Title: VPS45 (vacuolar protein sorting 45 homolog (S. cerevisiae)) in Equus caballus

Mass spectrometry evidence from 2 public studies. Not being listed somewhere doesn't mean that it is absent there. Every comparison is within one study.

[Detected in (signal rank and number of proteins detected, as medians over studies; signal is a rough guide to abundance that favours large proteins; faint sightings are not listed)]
left atrium: rank 2300 of 4500 (1 study)
right atrium: rank 2400 of 4800 (1 study)
right ventricle: rank 2400 of 4600 (1 study)
left ventricle: rank 2500 of 4500 (1 study)
myofibroblasts: rank 2200 of 3200 (1 study)